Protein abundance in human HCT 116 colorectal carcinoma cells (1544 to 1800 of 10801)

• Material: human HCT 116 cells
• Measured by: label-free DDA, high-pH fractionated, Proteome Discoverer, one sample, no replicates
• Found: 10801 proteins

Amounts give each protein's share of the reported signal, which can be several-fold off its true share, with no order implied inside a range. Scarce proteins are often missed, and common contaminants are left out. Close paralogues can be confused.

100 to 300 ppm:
{"gene": "AAAS", "protein_name": "Aladin"}
{"gene": "ACADSB", "protein_name": "Short/branched chain specific acyl-CoA dehydrogenase, mitochondrial"}
{"gene": "ACTR1A", "protein_name": "Alpha-centractin"}
{"gene": "ADRM1", "protein_name": "Proteasomal ubiquitin receptor ADRM1"}
{"gene": "AFDN", "protein_name": "Afadin"}
{"gene": "AGK", "protein_name": "Acylglycerol kinase, mitochondrial"}
{"gene": "AGO2", "protein_name": "Protein argonaute-2"}
{"gene": "AKR1B1", "protein_name": "Aldo-keto reductase family 1 member B1"}
{"gene": "ALDH3A2", "protein_name": "Aldehyde dehydrogenase family 3 member A2"}
{"gene": "ANAPC7", "protein_name": "Anaphase-promoting complex subunit 7"}
{"gene": "AP2A2", "protein_name": "AP-2 complex subunit alpha-2"}
{"gene": "AQR", "protein_name": "RNA helicase aquarius"}
{"gene": "ATAD3B", "protein_name": "ATPase family AAA domain-containing protein 3B"}
{"gene": "ATP1B1", "protein_name": "Sodium/potassium-transporting ATPase subunit beta-1"}
{"gene": "BAIAP2L1", "protein_name": "BAR/IMD domain-containing adapter protein 2-like 1"}
{"gene": "BRD2", "protein_name": "Bromodomain-containing protein 2"}
{"gene": "CAMK2D", "protein_name": "Calcium/calmodulin-dependent protein kinase type II subunit delta"}
{"gene": "CDC123", "protein_name": "Translation initiation factor eIF2 assembly protein"}
{"gene": "CDC42BPB", "protein_name": "Serine/threonine-protein kinase MRCK beta"}
{"gene": "CDC73", "protein_name": "Parafibromin"}
{"gene": "CEP170B", "protein_name": "Centrosomal protein of 170 kDa protein B"}
{"gene": "CHD3", "protein_name": "Chromodomain-helicase-DNA-binding protein 3"}
{"gene": "CLPB", "protein_name": "Mitochondrial disaggregase"}
{"gene": "CPD", "protein_name": "Carboxypeptidase D"}
{"gene": "CPNE1", "protein_name": "Copine-1"}
{"gene": "CRACR2A", "protein_name": "EF-hand calcium-binding domain-containing protein 4B"}
{"gene": "CRKL", "protein_name": "Crk-like protein"}
{"gene": "CSTF3", "protein_name": "Cleavage stimulation factor subunit 3"}
{"gene": "CTNNBL1", "protein_name": "Beta-catenin-like protein 1"}
{"gene": "CYRIB", "protein_name": "CYFIP-related Rac1 interactor B"}
{"gene": "DCP1A", "protein_name": "mRNA-decapping enzyme 1A"}
{"gene": "DDX20", "protein_name": "Probable ATP-dependent RNA helicase DDX20"}
{"gene": "DDX51", "protein_name": "ATP-dependent RNA helicase DDX51"}
{"gene": "DECR1", "protein_name": "2,4-dienoyl-CoA reductase [(3E)-enoyl-CoA-producing], mitochondrial"}
{"gene": "DNMBP", "protein_name": "Dynamin-binding protein"}
{"gene": "ECHS1", "protein_name": "Enoyl-CoA hydratase, mitochondrial"}
{"gene": "EDF1", "protein_name": "Endothelial differentiation-related factor 1"}
{"gene": "EIF2B1", "protein_name": "Translation initiation factor eIF2B subunit alpha"}
{"gene": "EIF2B4", "protein_name": "Translation initiation factor eIF2B subunit delta"}
{"gene": "ENAH", "protein_name": "Protein enabled homolog"}
{"gene": "EPS15L1", "protein_name": "Epidermal growth factor receptor substrate 15-like 1"}
{"gene": "ERBIN", "protein_name": "Erbin"}
{"gene": "ERCC6L", "protein_name": "DNA excision repair protein ERCC-6-like"}
{"gene": "EXOSC6", "protein_name": "Exosome complex component MTR3"}
{"gene": "FAM98B", "protein_name": "Protein FAM98B"}
{"gene": "FHL2", "protein_name": "Four and a half LIM domains protein 2"}
{"gene": "GCLM", "protein_name": "Glutamate--cysteine ligase regulatory subunit"}
{"gene": "GTF2IRD1", "protein_name": "General transcription factor II-I repeat domain-containing protein 1"}
{"gene": "HMGCS1", "protein_name": "Hydroxymethylglutaryl-CoA synthase, cytoplasmic"}
{"gene": "ILK", "protein_name": "Scaffold protein ILK"}
{"gene": "ITPA", "protein_name": "Inosine triphosphate pyrophosphatase"}
{"gene": "KIF22", "protein_name": "Kinesin-like protein KIF22"}
{"gene": "KLC2", "protein_name": "Kinesin light chain 2"}
{"gene": "KRT7", "protein_name": "Keratin, type II cytoskeletal 7"}
{"gene": "LEMD3", "protein_name": "Inner nuclear membrane protein Man1"}
{"gene": "LGALS3BP", "protein_name": "Galectin-3-binding protein"}
{"gene": "MOB1B", "protein_name": "MOB kinase activator 1B"}
{"gene": "MRPL13", "protein_name": "Large ribosomal subunit protein uL13m"}
{"gene": "MRPL19", "protein_name": "Large ribosomal subunit protein bL19m"}
{"gene": "MRPS7", "protein_name": "Small ribosomal subunit protein uS7m"}
{"gene": "NAA25", "protein_name": "N-alpha-acetyltransferase 25, NatB auxiliary subunit"}
{"gene": "NCBP1", "protein_name": "Nuclear cap-binding protein subunit 1"}
{"gene": "NDRG1", "protein_name": "Protein NDRG1"}
{"gene": "NDUFA4", "protein_name": "Cytochrome c oxidase subunit NDUFA4"}
{"gene": "NEDD1", "protein_name": "Protein NEDD1"}
{"gene": "NOC4L", "protein_name": "Nucleolar complex protein 4 homolog"}
{"gene": "NSA2", "protein_name": "Ribosome biogenesis protein NSA2 homolog"}
{"gene": "PARN", "protein_name": "Poly(A)-specific ribonuclease PARN"}
{"gene": "PELP1", "protein_name": "Proline-, glutamic acid- and leucine-rich protein 1"}
{"gene": "PGLS", "protein_name": "6-phosphogluconolactonase"}
{"gene": "POLR1B", "protein_name": "DNA-directed RNA polymerase I subunit RPA2"}
{"gene": "POLR1G", "protein_name": "DNA-directed RNA polymerase I subunit RPA34"}
{"gene": "PPIH", "protein_name": "Peptidyl-prolyl cis-trans isomerase H"}
{"gene": "PPP1R8", "protein_name": "Nuclear inhibitor of protein phosphatase 1"}
{"gene": "PSMB4", "protein_name": "Proteasome subunit beta type-4"}
{"gene": "PSMF1", "protein_name": "Proteasome inhibitor PI31 subunit"}
{"gene": "PTK2", "protein_name": "Focal adhesion kinase 1"}
{"gene": "PTPA", "protein_name": "Serine/threonine-protein phosphatase 2A activator"}
{"gene": "PUM1", "protein_name": "Pumilio homolog 1"}
{"gene": "RABGGTA", "protein_name": "Geranylgeranyl transferase type-2 subunit alpha"}
{"gene": "RANBP3", "protein_name": "Ran-binding protein 3"}
{"gene": "SCAF8", "protein_name": "SR-related and CTD-associated factor 8"}
{"gene": "SCFD1", "protein_name": "Sec1 family domain-containing protein 1"}
{"gene": "SCYL1", "protein_name": "N-terminal kinase-like protein"}
{"gene": "SDAD1", "protein_name": "Protein SDA1 homolog"}
{"gene": "SEC23A", "protein_name": "Protein transport protein Sec23A"}
{"gene": "SEH1L", "protein_name": "Nucleoporin SEH1"}
{"gene": "SERPINB6", "protein_name": "Serpin B6"}
{"gene": "SH3KBP1", "protein_name": "SH3 domain-containing kinase-binding protein 1"}
{"gene": "SLC25A24", "protein_name": "Mitochondrial adenyl nucleotide antiporter SLC25A24"}
{"gene": "SMNDC1", "protein_name": "Survival of motor neuron-related-splicing factor 30"}
{"gene": "SPR", "protein_name": "Sepiapterin reductase"}
{"gene": "SQSTM1", "protein_name": "Sequestosome-1"}
{"gene": "SRP9", "protein_name": "Signal recognition particle 9 kDa protein"}
{"gene": "STK39", "protein_name": "STE20/SPS1-related proline-alanine-rich protein kinase"}
{"gene": "STRN3", "protein_name": "Striatin-3"}
{"gene": "SUCLG1", "protein_name": "Succinate--CoA ligase [ADP/GDP-forming] subunit alpha, mitochondrial"}
{"gene": "SUN1", "protein_name": "SUN domain-containing protein 1"}
{"gene": "SWAP70", "protein_name": "Switch-associated protein 70"}
{"gene": "TAF15", "protein_name": "TATA-binding protein-associated factor 2N"}
{"gene": "TBC1D4", "protein_name": "TBC1 domain family member 4"}
{"gene": "TMED2", "protein_name": "Transmembrane emp24 domain-containing protein 2"}
{"gene": "TRIP10", "protein_name": "Cdc42-interacting protein 4"}
{"gene": "TRMT1", "protein_name": "tRNA (guanine(26)-N(2))-dimethyltransferase"}
{"gene": "TSFM", "protein_name": "Elongation factor Ts, mitochondrial"}
{"gene": "UBA3", "protein_name": "NEDD8-activating enzyme E1 catalytic subunit"}
{"gene": "UBE2T", "protein_name": "Ubiquitin-conjugating enzyme E2 T"}
{"gene": "UBE4B", "protein_name": "Ubiquitin conjugation factor E4 B"}
{"gene": "UQCRB", "protein_name": "Cytochrome b-c1 complex subunit 7"}
{"gene": "URB1", "protein_name": "Nucleolar pre-ribosomal-associated protein 1"}
{"gene": "UTP25", "protein_name": "U3 small nucleolar RNA-associated protein 25 homolog"}
{"gene": "VRK1", "protein_name": "Serine/threonine-protein kinase VRK1"}
{"gene": "WDR5", "protein_name": "WD repeat-containing protein 5"}
{"gene": "XAB2", "protein_name": "Pre-mRNA-splicing factor SYF1"}
{"gene": "ZC3H14", "protein_name": "Zinc finger CCCH domain-containing protein 14"}
{"gene": "ZNF207", "protein_name": "BUB3-interacting and GLEBS motif-containing protein ZNF207"}
{"gene": "ZPR1", "protein_name": "Zinc finger protein ZPR1"}

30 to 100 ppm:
{"gene": "ADAM10", "name": "Disintegrin and metalloproteinase domain-containing protein 10"}
{"gene": "AHNAK2", "name": "Protein AHNAK2"}
{"gene": "AK3", "name": "GTP:AMP phosphotransferase AK3, mitochondrial"}
{"gene": "AKAP8", "name": "A-kinase anchor protein 8"}
{"gene": "ALCAM", "name": "CD166 antigen"}
{"gene": "ALDH2", "name": "Aldehyde dehydrogenase, mitochondrial"}
{"gene": "AP3M1", "name": "AP-3 complex subunit mu-1"}
{"gene": "ARHGEF2", "name": "Rho guanine nucleotide exchange factor 2"}
{"gene": "ASMTL", "name": "Probable bifunctional dTTP/UTP pyrophosphatase/methyltransferase protein"}
{"gene": "BCAS2", "name": "Pre-mRNA-splicing factor SPF27"}
{"gene": "BOLA2", "name": "BolA-like protein 2"}
{"gene": "BPTF", "name": "Nucleosome-remodeling factor subunit BPTF"}
{"gene": "CHAMP1", "name": "Chromosome alignment-maintaining phosphoprotein 1"}
{"gene": "CHD1", "name": "Chromodomain-helicase-DNA-binding protein 1"}
{"gene": "CHMP4B", "name": "Charged multivesicular body protein 4b"}
{"gene": "CLPTM1", "name": "Putative lipid scramblase CLPTM1"}
{"gene": "CNBP", "name": "CCHC-type zinc finger nucleic acid binding protein"}
{"gene": "COPS5", "name": "COP9 signalosome complex subunit 5"}
{"gene": "CTBP1", "name": "C-terminal-binding protein 1"}
{"gene": "DCAF7", "name": "DDB1- and CUL4-associated factor 7"}
{"gene": "DDT", "name": "D-dopachrome decarboxylase"}
{"gene": "DDX52", "name": "Probable ATP-dependent RNA helicase DDX52"}
{"gene": "DIDO1", "name": "Death-inducer obliterator 1"}
{"gene": "DLGAP5", "name": "Disks large-associated protein 5"}
{"gene": "DNAJC13", "name": "DnaJ homolog subfamily C member 13"}
{"gene": "DNAJC3", "name": "DnaJ homolog subfamily C member 3"}
{"gene": "DPP9", "name": "Dipeptidyl peptidase 9"}
{"gene": "DUSP23", "name": "Dual specificity protein phosphatase 23"}
{"gene": "DYNC1I2", "name": "Cytoplasmic dynein 1 intermediate chain 2"}
{"gene": "EML2", "name": "Echinoderm microtubule-associated protein-like 2"}
{"gene": "EPS8L2", "name": "Epidermal growth factor receptor kinase substrate 8-like protein 2"}
{"gene": "ESYT2", "name": "Extended synaptotagmin-2"}
{"gene": "FANCI", "name": "Fanconi anemia group I protein"}
{"gene": "FASTKD2", "name": "FAST kinase domain-containing protein 2, mitochondrial"}
{"gene": "FKBP1A", "name": "Peptidyl-prolyl cis-trans isomerase FKBP1A"}
{"gene": "GAA", "name": "Lysosomal alpha-glucosidase"}
{"gene": "GALK1", "name": "Galactokinase"}
{"gene": "GAR1", "name": "H/ACA ribonucleoprotein complex subunit 1"}
{"gene": "GEMIN4", "name": "Gem-associated protein 4"}
{"gene": "GNG5", "name": "Guanine nucleotide-binding protein G(I)/G(S)/G(O) subunit gamma-5"}
{"gene": "GNPDA1", "name": "Glucosamine-6-phosphate deaminase 1"}
{"gene": "GOLM1", "name": "Golgi membrane protein 1"}
{"gene": "GTF3C5", "name": "General transcription factor 3C polypeptide 5"}
{"gene": "HADH", "name": "Hydroxyacyl-coenzyme A dehydrogenase, mitochondrial"}
{"gene": "HDAC1", "name": "Histone deacetylase 1"}
{"gene": "HDGFL2", "name": "Hepatoma-derived growth factor-related protein 2"}
{"gene": "HIBCH", "name": "3-hydroxyisobutyryl-CoA hydrolase, mitochondrial"}
{"gene": "HMBS", "name": "Porphobilinogen deaminase"}
{"gene": "HNRNPLL", "name": "Heterogeneous nuclear ribonucleoprotein L-like"}
{"gene": "HPCAL1", "name": "Hippocalcin-like protein 1"}
{"gene": "IBTK", "name": "Inhibitor of Bruton tyrosine kinase"}
{"gene": "ITGAV", "name": "Integrin alpha-V"}
{"gene": "ITPR1", "name": "Inositol 1,4,5-trisphosphate-gated calcium channel ITPR1"}
{"gene": "KIF23", "name": "Kinesin-like protein KIF23"}
{"gene": "KIF2A", "name": "Kinesin-like protein KIF2A"}
{"gene": "KIFBP", "name": "KIF-binding protein"}
{"gene": "KIFC1", "name": "Kinesin-like protein KIFC1"}
{"gene": "KMT2A", "name": "Histone-lysine N-methyltransferase 2A"}
{"gene": "KNTC1", "name": "Kinetochore-associated protein 1"}
{"gene": "LARP7", "name": "La-related protein 7"}
{"gene": "LARS2", "name": "Leucine--tRNA ligase, mitochondrial"}
{"gene": "LUC7L3", "name": "Luc7-like protein 3"}
{"gene": "MAP2K3", "name": "Dual specificity mitogen-activated protein kinase kinase 3"}
{"gene": "MAPK3", "name": "Mitogen-activated protein kinase 3"}
{"gene": "MIPEP", "name": "Mitochondrial intermediate peptidase"}
{"gene": "MPRIP", "name": "Myosin phosphatase Rho-interacting protein"}
{"gene": "MRPL24", "name": "Large ribosomal subunit protein uL24m"}
{"gene": "MRPL4", "name": "Large ribosomal subunit protein uL4m"}
{"gene": "MTUS1", "name": "Microtubule-associated tumor suppressor 1"}
{"gene": "MTX1", "name": "Metaxin-1"}
{"gene": "NAE1", "name": "NEDD8-activating enzyme E1 regulatory subunit"}
{"gene": "NANS", "name": "N-acetylneuraminate-9-phosphate synthase"}
{"gene": "NDUFA9", "name": "NADH dehydrogenase [ubiquinone] 1 alpha subcomplex subunit 9, mitochondrial"}
{"gene": "NDUFV2", "name": "NADH dehydrogenase [ubiquinone] flavoprotein 2, mitochondrial"}
{"gene": "NHLRC2", "name": "NHL repeat-containing protein 2"}
{"gene": "NOSIP", "name": "Nitric oxide synthase-interacting protein"}
{"gene": "NR2C2AP", "name": "Nuclear receptor 2C2-associated protein"}
{"gene": "NUTF2", "name": "Nuclear transport factor 2"}
{"gene": "OGFOD1", "name": "Prolyl 3-hydroxylase OGFOD1"}
{"gene": "P4HA1", "name": "Prolyl 4-hydroxylase subunit alpha-1"}
{"gene": "PAK4", "name": "Serine/threonine-protein kinase PAK 4"}
{"gene": "PBRM1", "name": "Protein polybromo-1"}
{"gene": "PCK2", "name": "Phosphoenolpyruvate carboxykinase [GTP], mitochondrial"}
{"gene": "PDS5B", "name": "Sister chromatid cohesion protein PDS5 homolog B"}
{"gene": "PGM3", "name": "Phosphoacetylglucosamine mutase"}
{"gene": "PHF3", "name": "PHD finger protein 3"}
{"gene": "PIR", "name": "Pirin"}
{"gene": "PLPBP", "name": "Pyridoxal phosphate homeostasis protein"}
{"gene": "POLA1", "name": "DNA polymerase alpha catalytic subunit"}
{"gene": "POLDIP2", "name": "Polymerase delta-interacting protein 2"}
{"gene": "POLR1C", "name": "DNA-directed RNA polymerases I and III subunit RPAC1"}
{"gene": "POLR2E", "name": "DNA-directed RNA polymerases I, II, and III subunit RPABC1"}
{"gene": "PPA2", "name": "Inorganic pyrophosphatase 2, mitochondrial"}
{"gene": "PPAN", "name": "Suppressor of SWI4 1 homolog"}
{"gene": "PRIM2", "name": "DNA primase large subunit"}
{"gene": "PRPS2", "name": "Ribose-phosphate pyrophosphokinase 2"}
{"gene": "R3HCC1", "name": "R3H and coiled-coil domain-containing protein 1"}
{"gene": "RAB18", "name": "Ras-related protein Rab-18"}
{"gene": "RAD50", "name": "DNA repair protein RAD50"}
{"gene": "RB1CC1", "name": "RB1-inducible coiled-coil protein 1"}
{"gene": "RBM22", "name": "Pre-mRNA-splicing factor RBM22"}
{"gene": "RHOG", "name": "Rho-related GTP-binding protein RhoG"}
{"gene": "ROCK1", "name": "Rho-associated protein kinase 1"}
{"gene": "RPAP1", "name": "RNA polymerase II-associated protein 1"}
{"gene": "RPS6KA5", "name": "Ribosomal protein S6 kinase alpha-5"}
{"gene": "RRP15", "name": "RRP15-like protein"}
{"gene": "SCLY", "name": "Selenocysteine lyase"}
{"gene": "SH3BP1", "name": "SH3 domain-binding protein 1"}
{"gene": "SH3GL1", "name": "Endophilin-A2"}
{"gene": "SHMT1", "name": "Serine hydroxymethyltransferase, cytosolic"}
{"gene": "SLC16A3", "name": "Monocarboxylate transporter 4"}
{"gene": "SMARCB1", "name": "SWI/SNF-related matrix-associated actin-dependent regulator of chromatin subfamily B member 1"}
{"gene": "SMARCE1", "name": "SWI/SNF-related matrix-associated actin-dependent regulator of chromatin subfamily E member 1"}
{"gene": "SMPD4", "name": "Sphingomyelin phosphodiesterase 4"}
{"gene": "SNX3", "name": "Sorting nexin-3"}
{"gene": "SRBD1", "name": "S1 RNA-binding domain-containing protein 1"}
{"gene": "STRN", "name": "Striatin"}
{"gene": "STT3B", "name": "Dolichyl-diphosphooligosaccharide--protein glycosyltransferase subunit STT3B"}
{"gene": "STUB1", "name": "E3 ubiquitin-protein ligase CHIP"}
{"gene": "SYAP1", "name": "Synapse-associated protein 1"}
{"gene": "TACC3", "name": "Transforming acidic coiled-coil-containing protein 3"}
{"gene": "TATDN1", "name": "Deoxyribonuclease TATDN1"}
{"gene": "TBCE", "name": "Tubulin-specific chaperone E"}
{"gene": "TJP2", "name": "Tight junction protein 2"}
{"gene": "TM9SF2", "name": "Transmembrane 9 superfamily member 2"}
{"gene": "TOMM20", "name": "Mitochondrial import receptor subunit TOM20 homolog"}
{"gene": "TRUB1", "name": "Pseudouridylate synthase TRUB1"}
{"gene": "UPF2", "name": "Regulator of nonsense transcripts 2"}
{"gene": "USP11", "name": "Ubiquitin carboxyl-terminal hydrolase 11"}
{"gene": "USP24", "name": "Ubiquitin carboxyl-terminal hydrolase 24"}
{"gene": "USP9X", "name": "Ubiquitin carboxyl-terminal hydrolase 9X"}
{"gene": "UTRN", "name": "Utrophin"}
{"gene": "VPS13C", "name": "Intermembrane lipid transfer protein VPS13C"}
{"gene": "WDR33", "name": "pre-mRNA 3' end processing protein WDR33"}
{"gene": "WDR74", "name": "WD repeat-containing protein 74"}
{"gene": "XPO7", "name": "Exportin-7"}
{"gene": "YME1L1", "name": "ATP-dependent zinc metalloprotease YME1L1"}
{"gene": "YRDC", "name": "Threonylcarbamoyl-AMP synthase"}
{"gene": "ZNF622", "name": "Cytoplasmic 60S subunit biogenesis factor ZNF622"}
{"gene": "ZW10", "name": "Centromere/kinetochore protein zw10 homolog"}